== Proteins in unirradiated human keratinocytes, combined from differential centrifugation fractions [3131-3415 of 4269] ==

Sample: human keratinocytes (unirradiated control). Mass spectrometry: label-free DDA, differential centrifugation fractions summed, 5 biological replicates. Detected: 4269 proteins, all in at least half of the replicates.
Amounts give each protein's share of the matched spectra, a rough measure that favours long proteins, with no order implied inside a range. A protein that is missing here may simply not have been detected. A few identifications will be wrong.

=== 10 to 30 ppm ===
  AAR2
  ABCC4
  ABRAXAS2
  ACBD5
  ADGRG6
  AIDA
  ALAD
  ANKRD17
  AP1G2
  APOBEC3A/APOBEC3B
  ARAP1
  ARHGAP17
  ARHGAP21
  ARID1A/ARID1B
  ARIH1
  ARL3
  ARMT1
  ASAP2
  ASDURF
  AUH
  BAZ1A
  BCKDHA
  BCS1L
  BDH1
  BLMH
  BRAT1
  BRD4
  BTN3A3/BTN3A1/BTN3A2
  BUD23
  BYSL
  C17orf75
  C1orf122
  C6orf120
  C8orf82
  CALB2
  CASC3
  CBFB
  CCDC12
  CCS
  CDC27
  CDH2
  CDK5
  CEBPZ
  CEP170B
  CERT1
  CHMP2A
  CISD2
  CKS1B
  CLASP1
  CMC1
  CNNM4
  CNOT10
  CNOT3
  COA4
  COMMD9
  COQ6
  CRK
  CRYBG2
  CTBP1
  CTPS2
  CTTNBP2NL
  DCAF13
  DCAF8
  DCTD
  DCUN1D1
  DENND10P1/DENND10
  DHX30
  DNAJC17
  DNAJC5
  DNMBP
  DOCK5
  DOHH
  DRAP1
  ECE1
  ECHDC1
  EHBP1
  EIF1AD
  EIPR1
  ENSA
  EPN2
  ERGIC2
  ERLEC1
  FAH
  FAM234A
  FAM98A
  FARP2
  FAT2
  FDFT1
  FDX1
  FNTB
  FRMD8/FRMD8P1
  GAPDHS
  GNS
  GOLGA4
  GPALPP1
  GRHL2
  GSTT1
  GTF2E2
  HBS1L
  HERC4
  HEXIM1
  HFE
  HOOK1
  HOOK2
  INTS13
  IPO13
  IRF2BP1
  ISYNA1
  IWS1
  JAK1
  KDF1
  KIF13B
  KIF1C
  KTI12
  LACTB
  LAMB2
  LAMTOR2
  LANCL2
  LEMD3
  LGALS9/LGALS9B/LGALS9C
  LLPH
  LRATD2
  LRPAP1
  LRWD1
  LYPD3
  MAN1B1
  MAP2K4
  MBNL2
  MCMBP
  MED20
  MEPCE
  MFSD10
  MGMT
  MICU2
  MORF4L1
  MPG
  MPZL2
  MRPL32
  MRPL33
  MT-CO1
  MZT1
  NAA25
  NAGK
  NBAS
  NDEL1/NDE1
  NDUFAB1
  NEDD4
  NHERF2
  NKAPL/NKAP
  NME3
  NOC4L
  NOL6
  NUBPL
  NUDT2
  NUP37
  NVL
  P4HA2
  PAIP1
  PALM
  PAPSS1
  PARN
  PCID2
  PCYT2
  PDS5A
  PEX11B
  PEX19
  PGP
  PIGR
  PIGU
  PLK1
  POLR1D
  POLR2H
  POU2F1
  PPIE
  PPM1A
  PPM1L
  PPP3R1
  PPWD1
  PRKACA/PRKACG/PRKACB
  PRKCD
  PRRC1
  PRUNE1
  PSME4
  PSPH
  PTMS
  PTPN6
  PTRH1
  PUS1
  QNG1
  RAB4A
  RAB9A/RAB9B
  RABEP2
  RALGAPA2
  RBBP6
  RBM34
  REL
  RELCH
  RETREG3
  RHEB
  RIOK2
  RNASEH2C
  RND3
  RNF149
  RPAP3
  RPP30
  RPTOR
  RRP1
  RRP1B
  SACM1L
  SAR1B
  SCLY
  SCRN2
  SFXN2
  SIRT5
  SLC12A9
  SLC43A3
  SMARCC1
  SMG1
  SMNDC1
  SNRPB2
  SNRPGP15/SNRPG
  SNX9
  SPG21
  SPG7
  SPNS1
  SPOUT1
  SPRYD7
  SRP19
  SRPK2
  SSU72
  STAP2
  STAT5A/STAT5B
  STEAP4
  STRBP
  STX18
  SUPT6H
  TAB1
  TAGLN
  TARS2
  TBC1D10A
  TBCC
  TERF2IP
  TIMM10B
  TIMMDC1
  TMC4
  TMED2
  TMEM209
  TMEM238
  TNK1
  TOR1A
  TPD52L1
  TPX2
  TRADD
  TRAF4
  TRIP11
  TRIP13
  TTC1
  TXLNGY/TXLNG
  TXNRD2
  UBE2H
  UBE2K
  UBE2L6
  UBE2M
  UBE3A
  UBFD1
  UBQLN2
  UBXN6
  UBXN7
  UNC119B/UNC119
  UNG
  UQCC2
  UTP15
  VAMP7
  VPS50
  WDR13
  WDR33
  WDR70
  WNK4/WNK1/WNK2
  WRNIP1
  WTAP
  XPR1
  XRN1
  ZNF148
  ZNF593
  ZNF598